Hexo1 – Beta-N-acetylhexosaminidase, Drosophila melanogaster

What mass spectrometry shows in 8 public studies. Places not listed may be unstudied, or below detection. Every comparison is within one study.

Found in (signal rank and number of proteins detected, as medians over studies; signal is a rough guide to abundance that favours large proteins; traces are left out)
prepupa [#440 of 6900 (1 study)]
trachea [#340 of 700 (1 study)]
midgut [#800 of 1400 (1 study)]
larva [#1600 of 5100 (2 studies, 460 to 2700)]
S2R+ cells [#2000 of 4200 (1 study)]
head [#2500 of 5800 (2 studies, 2100 to 2900)]

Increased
indirect flight muscles of adult Drosophila melanogaster; salm knockdown vs wild type: 2.3-fold (n=2)

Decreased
dissected guts of adult male Drosophila melanogaster; P. entomophila infection (6 h) vs uninfected: 1.5-fold (n=5)
dissected guts of adult male Drosophila melanogaster; P. entomophila infection (16 h) vs uninfected: 1.7-fold (n=5)